**Felis catus Replication protein A subunit (RPA1)**

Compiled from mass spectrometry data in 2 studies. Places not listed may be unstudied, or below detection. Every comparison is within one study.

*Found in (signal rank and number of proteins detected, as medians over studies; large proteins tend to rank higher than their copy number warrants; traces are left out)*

* oocytes	#1100 of 3200 (1 study)
* renal cortex	#1100 of 2600 (1 study)
* renal medulla	#1100 of 2400 (1 study)